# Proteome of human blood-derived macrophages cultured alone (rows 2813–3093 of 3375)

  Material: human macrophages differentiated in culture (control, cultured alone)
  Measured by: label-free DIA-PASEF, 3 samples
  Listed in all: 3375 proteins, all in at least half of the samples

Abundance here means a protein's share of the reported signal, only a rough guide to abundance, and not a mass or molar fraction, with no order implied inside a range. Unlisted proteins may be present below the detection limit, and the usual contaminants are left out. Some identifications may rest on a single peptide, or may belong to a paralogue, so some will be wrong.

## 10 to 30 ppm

| gene name | protein name |
| --- | --- |
| ABHD4 | (Lyso)-N-acylphosphatidylethanolamine lipase |
| ACAP1 | Arf-GAP with coiled-coil, ANK repeat and PH domain-containing protein 1 |
| ACBD3 | Golgi resident protein GCP60 |
| ACOT8 | Acyl-coenzyme A thioesterase 8 |
| ADRM1 | Proteasomal ubiquitin receptor ADRM1 |
| AGAP2 | Arf-GAP with GTPase, ANK repeat and PH domain-containing protein 2 |
| AIF1 | Allograft inflammatory factor 1 |
| AKAP10 | A-kinase anchor protein 10, mitochondrial |
| AKAP13 | A-kinase anchor protein 13 |
| ALKBH5 | RNA demethylase ALKBH5 |
| ANAPC7 | Anaphase-promoting complex subunit 7 |
| ANKZF1 | tRNA endonuclease ANKZF1 |
| AP3M2 | AP-3 complex subunit mu-2 |
| AP4M1 | AP-4 complex subunit mu-1 |
| AP5B1 | AP-5 complex subunit beta-1 |
| AP5S1 | AP-5 complex subunit sigma-1 |
| APLP2 | Amyloid beta precursor like protein 2 |
| APPL1 | DCC-interacting protein 13-alpha |
| ARAF | Serine/threonine-protein kinase A-Raf |
| ARR3 | Arrestin-C |
| ASPSCR1 | Tether containing UBX domain for GLUT4 |
| ATG9A | Autophagy-related protein 9A |
| ATP2C1 | Calcium-transporting ATPase type 2C member 1 |
| ATP6V0A2 | V-type proton ATPase 116 kDa subunit a 2 |
| ATP6V0C | V-type proton ATPase 16 kDa proteolipid subunit c |
| B2M | Beta-2-microglobulin |
| BASP1 | Brain acid soluble protein 1 |
| BCAS3 | BCAS3 microtubule associated cell migration factor |
| BCLAF1 | Bcl-2-associated transcription factor 1 |
| BNIP1 | Vesicle transport protein SEC20 |
| BOP1 | Ribosome biogenesis protein BOP1 |
| BTN3A3 | Butyrophilin subfamily 3 member A3 |
| C16orf54 | Transmembrane protein C16orf54 |
| C19orf12 | Protein C19orf12 |
| C1GALT1 | Glycoprotein-N-acetylgalactosamine 3-beta-galactosyltransferase 1 |
| CAMK2G | Calcium/calmodulin-dependent protein kinase type II subunit gamma |
| CAPZA2 | F-actin-capping protein subunit alpha-2 |
| CASP10 | Caspase-10 |
| CCDC88A | Girdin |
| CCNK | Cyclin-K |
| CCS | Copper chaperone for superoxide dismutase |
| CD276 | CD276 antigen |
| CD300A | CMRF35-like molecule 8 |
| CD48 | CD48 antigen |
| CDC5L | Cell division cycle 5-like protein |
| CDS2 | Phosphatidate cytidylyltransferase 2 |
| CEACAM5 | Cell adhesion molecule CEACAM5 |
| CEP76 | Centrosomal protein of 76 kDa |
| CERT1 | Ceramide transfer protein |
| CES1P1 | Putative inactive carboxylesterase 4 |
| CHUK | Inhibitor of nuclear factor kappa-B kinase subunit alpha |
| CIAO3 | Cytosolic iron-sulfur assembly component 3 |
| CISD1 | CDGSH iron-sulfur domain-containing protein 1 |
| CLIC2 | Chloride intracellular channel protein 2 |
| CNOT9 | CCR4-NOT transcription complex subunit 9 |
| COG2 | Conserved oligomeric Golgi complex subunit 2 |
| COG6 | Conserved oligomeric Golgi complex subunit 6 |
| COPS5 | COP9 signalosome complex subunit 5 |
| CPSF6 | Cleavage and polyadenylation specificity factor subunit 6 |
| CRK | Adapter molecule crk |
| CRYL1 | Lambda-crystallin homolog |
| CRYZ | Quinone oxidoreductase |
| CSNK2B | Casein kinase II subunit beta |
| CTBP2 | C-terminal-binding protein 2 |
| CTTN | Src substrate cortactin |
| CUL1 | Cullin-1 |
| CYB5R4 | Cytochrome b5 reductase 4 |
| CYLD | Ubiquitin carboxyl-terminal hydrolase CYLD |
| DAP3 | Small ribosomal subunit protein mS29 |
| DAZAP1 | DAZ-associated protein 1 |
| DCK | Deoxycytidine kinase |
| DDX27 | Probable ATP-dependent RNA helicase DDX27 |
| DENND10P1/DENND10 | Putative DENN domain-containing protein 10 B |
| DENND1B/DENND1C | DENN domain-containing protein 1B |
| DGAT1 | Diacylglycerol O-acyltransferase 1 |
| DHRS7B | Dehydrogenase/reductase SDR family member 7B |
| DIABLO | Diablo IAP-binding mitochondrial protein |
| DIP2B | Disco-interacting protein 2 homolog B |
| DMXL1 | DmX-like protein 1 |
| DNAJC11 | DnaJ homolog subfamily C member 11 |
| DNASE2 | Deoxyribonuclease-2-alpha |
| DPAGT1 | UDP-N-acetylglucosamine--dolichyl-phosphate N-acetylglucosaminephosphotransferase |
| DYNC1LI1 | Cytoplasmic dynein 1 light intermediate chain 1 |
| DYNC1LI2 | Cytoplasmic dynein 1 light intermediate chain 2 |
| EIF4E | Eukaryotic translation initiation factor 4E |
| EIF5A | Eukaryotic translation initiation factor 5A-1 |
| EML3 | Echinoderm microtubule-associated protein-like 3 |
| ENDOD1 | Endonuclease domain-containing 1 protein |
| ENOSF1 | Mitochondrial enolase superfamily member 1 |
| EPB41 | Protein 4.1 |
| EPS15L1 | Epidermal growth factor receptor substrate 15-like 1 |
| EXOC3 | Exocyst complex component 3 |
| FARS2 | Phenylalanine--tRNA ligase, mitochondrial |
| FBXL15 | F-box/LRR-repeat protein 15 |
| FBXL20 | F-box/LRR-repeat protein 20 |
| FCGR2B | Low affinity immunoglobulin gamma Fc region receptor II-b |
| FOCAD | Focadhesin |
| GALNT1 | Polypeptide N-acetylgalactosaminyltransferase 1 |
| GCLM | Glutamate--cysteine ligase regulatory subunit |
| GGA1 | ADP-ribosylation factor-binding protein GGA1 |
| GGCT | Gamma-glutamylcyclotransferase |
| GGCX | Vitamin K-dependent gamma-carboxylase |
| GIMAP7 | GTPase IMAP family member 7 |
| GMFG | Glia maturation factor gamma |
| GMPPA | Mannose-1-phosphate guanylyltransferase regulatory subunit alpha |
| GNE | Bifunctional UDP-N-acetylglucosamine 2-epimerase/N-acetylmannosamine kinase |
| GNPAT | Dihydroxyacetone phosphate acyltransferase |
| GPR89A/GPR89B | Golgi pH regulator A |
| GSTM3 | Glutathione S-transferase Mu 3 |
| GSTZ1 | Maleylacetoacetate isomerase |
| HACL1 | 2-hydroxyacyl-CoA lyase 1 |
| HDGF | Hepatoma-derived growth factor |
| HNRNPAB | Heterogeneous nuclear ribonucleoprotein A/B |
| HOOK3 | Protein Hook homolog 3 |
| HSDL1 | Inactive hydroxysteroid dehydrogenase-like protein 1 |
| IDUA | Alpha-L-iduronidase |
| INF2 | Inverted formin-2 |
| INTS3 | Integrator complex subunit 3 |
| INTS7 | Integrator complex subunit 7 |
| IPO13 | Importin-13 |
| IRF9 | Interferon regulatory factor 9 |
| ISYNA1 | Inositol-3-phosphate synthase 1 |
| JUP | Junction plakoglobin |
| KRT8 | Keratin, type II cytoskeletal 8 |
| L2HGDH | L-2-hydroxyglutarate dehydrogenase, mitochondrial |
| LAMTOR2 | Ragulator complex protein LAMTOR2 |
| LANCL2 | LanC-like protein 2 |
| LMBRD1 | Lysosomal cobalamin transport escort protein LMBD1 |
| LRRC8A | Volume-regulated anion channel subunit LRRC8A |
| LUC7L | Putative RNA-binding protein Luc7-like 1 |
| LY75 | Lymphocyte antigen 75 |
| LY96 | Lymphocyte antigen 96 |
| LYPLAL1 | Lysophospholipase-like protein 1 |
| MACROD1 | ADP-ribose glycohydrolase MACROD1 |
| MAPRE1 | Microtubule-associated protein RP/EB family member 1 |
| MARCKS | Myristoylated alanine-rich C-kinase substrate |
| MICALL2 | MICAL-like protein 2 |
| MOB4 | MOB-like protein phocein |
| MROH1 | Maestro heat-like repeat-containing protein family member 1 |
| MRPL44 | Large ribosomal subunit protein mL44 |
| MRPS26 | Small ribosomal subunit protein mS26 |
| MTM1 | Myotubularin |
| MTMR14 | Phosphatidylinositol-3,5-bisphosphate 3-phosphatase MTMR14 |
| MYCBP2 | E3 ubiquitin-protein ligase MYCBP2 |
| MYO3B | Myosin-IIIb |
| NAA20 | N-alpha-acetyltransferase 20 |
| NAA25 | N-alpha-acetyltransferase 25, NatB auxiliary subunit |
| NAE1 | NEDD8-activating enzyme E1 regulatory subunit |
| NAXD | ATP-dependent (S)-NAD(P)H-hydrate dehydratase |
| NCAPG | Condensin complex subunit 3 |
| NDOR1 | NADPH-dependent diflavin oxidoreductase 1 |
| NDUFA12 | NADH dehydrogenase [ubiquinone] 1 alpha subcomplex subunit 12 |
| NDUFAF5 | Arginine-hydroxylase NDUFAF5, mitochondrial |
| NDUFS8 | NADH dehydrogenase [ubiquinone] iron-sulfur protein 8, mitochondrial |
| NES | Nestin |
| NIF3L1 | NIF3-like protein 1 |
| NME6 | Nucleoside diphosphate kinase 6 |
| NOP9 | Nucleolar protein 9 |
| NT5C | 5'(3')-deoxyribonucleotidase, cytosolic type |
| NT5C3A | Cytosolic 5'-nucleotidase 3A |
| NUDT16L1 | Tudor-interacting repair regulator protein |
| NUP133 | Nuclear pore complex protein Nup133 |
| NUP188 | Nucleoporin NUP188 |
| NUP214 | Nuclear pore complex protein Nup214 |
| NUP35 | Nucleoporin NUP35 |
| NUP43 | Nucleoporin Nup43 |
| NUP62 | Nuclear pore glycoprotein p62 |
| P3H1 | Prolyl 3-hydroxylase 1 |
| P4HA2 | Prolyl 4-hydroxylase subunit alpha-2 |
| PAPOLA/PAPOLB | Poly(A) polymerase alpha |
| PCM1 | Pericentriolar material 1 protein |
| PCYOX1L | Prenylcysteine oxidase 1-like |
| PDCD5 | Programmed cell death protein 5 |
| PDLIM2 | PDZ and LIM domain protein 2 |
| PDS5A | Sister chromatid cohesion protein PDS5 homolog A |
| PECAM1 | Platelet endothelial cell adhesion molecule |
| PGS1 | CDP-diacylglycerol--glycerol-3-phosphate 3-phosphatidyltransferase, mitochondrial |
| PHYKPL | 5-phosphohydroxy-L-lysine phospho-lyase |
| PIGG | GPI ethanolamine phosphate transferase 2, catalytic subunit |
| PIP5K1C | Phosphatidylinositol 4-phosphate 5-kinase type-1 gamma |
| PITPNM1 | Membrane-associated phosphatidylinositol transfer protein 1 |
| PLEKHA2 | Pleckstrin homology domain-containing family A member 2 |
| PLXNC1 | Plexin-C1 |
| POFUT1 | GDP-fucose protein O-fucosyltransferase 1 |
| POFUT2 | GDP-fucose protein O-fucosyltransferase 2 |
| POLR2A | DNA-directed RNA polymerase II subunit RPB1 |
| PPFIA1 | Liprin-alpha-1 |
| PPFIBP2 | Liprin-beta-2 |
| PPIP5K2 | Inositol hexakisphosphate and diphosphoinositol-pentakisphosphate kinase 2 |
| PPP2R5A | Serine/threonine-protein phosphatase 2A 56 kDa regulatory subunit alpha isoform |
| PPP6C | Serine/threonine-protein phosphatase 6 catalytic subunit |
| PPP6R3 | Serine/threonine-protein phosphatase 6 regulatory subunit 3 |
| PRKAG1 | 5'-AMP-activated protein kinase subunit gamma-1 |
| PRPSAP1 | Phosphoribosyl pyrophosphate synthase-associated protein 1 |
| PTCD3 | Small ribosomal subunit protein mS39 |
| PTPMT1 | Phosphatidylglycerophosphatase and protein-tyrosine phosphatase 1 |
| PTRHD1 | Putative peptidyl-tRNA hydrolase PTRHD1 |
| PURA | Transcriptional activator protein Pur-alpha |
| PUS1 | Pseudouridylate synthase 1 homolog |
| PYCR1 | Pyrroline-5-carboxylate reductase 1, mitochondrial |
| RAB2B | Ras-related protein Rab-2B |
| RAB8A | Ras-related protein Rab-8A |
| RAF1 | RAF proto-oncogene serine/threonine-protein kinase |
| RBM10 | RNA-binding protein 10 |
| RCL1 | RNA 3'-terminal phosphate cyclase-like protein |
| RCN2 | Reticulocalbin-2 |
| REEP3 | Receptor expression-enhancing protein 3 |
| REL | Proto-oncogene c-Rel |
| RETREG2 | Reticulophagy regulator 2 |
| RMC1 | Regulator of MON1-CCZ1 complex |
| RNASET2 | Ribonuclease T2 |
| RPL28 | Large ribosomal subunit protein eL28 |
| RPS17 | Small ribosomal subunit protein eS17 |
| RTCA | RNA 3'-terminal phosphate cyclase |
| RTN1 | Reticulon-1 |
| SAT2 | Thialysine N-epsilon-acetyltransferase |
| SATB1/SATB2 | DNA-binding protein SATB1 |
| SCFD2 | Sec1 family domain-containing protein 2 |
| SCIN | Scinderin |
| SDSL | Serine dehydratase-like |
| SEC24B | Protein transport protein Sec24B |
| SEH1L | Nucleoporin SEH1 |
| SH3KBP1 | SH3 domain-containing kinase-binding protein 1 |
| SIRT3 | NAD-dependent protein deacetylase sirtuin-3, mitochondrial |
| SLC25A19 | Mitochondrial thiamine pyrophosphate carrier |
| SLC25A29 | Mitochondrial basic amino acids transporter |
| SLC25A35 | Solute carrier family 25 member 35 |
| SLC25A46 | Mitochondrial outer membrane protein SLC25A46 |
| SLC38A10 | Solute carrier family 38 member 10 |
| SLC4A2 | Anion exchange protein 2 |
| SLC6A6 | Sodium- and chloride-dependent taurine transporter |
| SLFN13/SLFN11 | Schlafen family member 13 |
| SMARCA4 | SWI/SNF-related matrix-associated actin-dependent regulator of chromatin subfamily A member 4 |
| SMCR8 | Guanine nucleotide exchange protein SMCR8 |
| SNRPB2 | U2 small nuclear ribonucleoprotein B'' |
| SNX10 | Sorting nexin-10 |
| SNX4 | Sorting nexin-4 |
| SOS1 | Son of sevenless homolog 1 |
| SP100 | Nuclear autoantigen Sp-100 |
| SP140L | Nuclear body protein SP140-like protein |
| SRSF5 | Serine/arginine-rich splicing factor 5 |
| STK16 | Serine/threonine-protein kinase 16 |
| STMN1 | Stathmin |
| STX16 | Syntaxin-16 |
| STX5 | Syntaxin-5 |
| SUPT6H | Transcription elongation factor SPT6 |
| SUPV3L1 | ATP-dependent RNA helicase SUPV3L1, mitochondrial |
| SYMPK | Symplekin |
| SYP | Synaptophysin |
| TERF2 | Telomeric repeat-binding factor 2 |
| THOC5 | THO complex subunit 5 |
| THUMPD1 | THUMP domain-containing protein 1 |
| TIPRL | TIP41-like protein |
| TK1 | Thymidine kinase, cytosolic |
| TMEM106A | Transmembrane protein 106A |
| TMEM128 | Transmembrane protein 128 |
| TMEM245 | Transmembrane protein 245 |
| TMEM63B | Mechanosensitive cation channel TMEM63B |
| TMEM65 | Transmembrane protein 65 |
| TRIM14 | Tripartite motif-containing protein 14 |
| TRIM26 | Tripartite motif-containing protein 26 |
| TRIM3 | Tripartite motif-containing protein 3 |
| TSSC4 | U5 small nuclear ribonucleoprotein TSSC4 |
| TYMS | Thymidylate synthase |
| U2AF2 | Splicing factor U2AF 65 kDa subunit |
| UBE2L6 | Ubiquitin/ISG15-conjugating enzyme E2 L6 |
| UBE3C | Ubiquitin-protein ligase E3C |
| UBR1 | E3 ubiquitin-protein ligase UBR1 |
| VPS37C | Vacuolar protein sorting-associated protein 37C |
| VPS50 | Syndetin |
| WASHC2A/WASHC2C | WASH complex subunit 2A |
| WDR13 | WD repeat-containing protein 13 |
| WDR36 | WD repeat-containing protein 36 |
| WDR41 | WD repeat-containing protein 41 |
| WDR7 | WD repeat-containing protein 7 |
| XIAP | E3 ubiquitin-protein ligase XIAP |
| XPNPEP3 | Xaa-Pro aminopeptidase 3 |
| YLPM1 | YLP motif-containing protein 1 |
| ZFYVE1 | Zinc finger FYVE domain-containing protein 1 |
| ZFYVE16 | Zinc finger FYVE domain-containing protein 16 |
| ZRANB2 | Zinc finger Ran-binding domain-containing protein 2 |